== 40S ribosomal protein S22-like protein (CTHT_0070090), Chaetomium thermophilum ==

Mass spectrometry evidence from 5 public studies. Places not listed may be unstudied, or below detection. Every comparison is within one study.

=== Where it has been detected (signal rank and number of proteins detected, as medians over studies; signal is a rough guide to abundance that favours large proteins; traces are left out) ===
• cultured cells  rank 100 of 5000 (1 study)
• mycelium  rank 1300 of 3700 (1 study)

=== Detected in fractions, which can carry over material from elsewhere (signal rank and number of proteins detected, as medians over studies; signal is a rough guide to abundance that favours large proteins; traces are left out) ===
• cultured cells, high-molecular-weight SEC fractions  rank 64 of 3000 (1 study)

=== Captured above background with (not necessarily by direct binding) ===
• Naa15 pull-down vs untagged wild-type control [IgG-Sepharose TAP pull-outs from mycelium of Chaetomium thermophilum]: 4.1x (n=3)
• SND3-TwinStrep/CCDC47-FLAG pull-down vs wild-type control pull-down [anti-FLAG pull-downs from Chaetomium thermophilum membranes]: 2.1x (n=4)
• SND3-TwinStrep/CCDC47-FLAG pull-down vs wild-type control pull-down, both in the ribosome-pellet fraction [ribosome-pellet fraction of anti-FLAG pull-downs from Chaetomium thermophilum membranes]: 3.7x (n=4)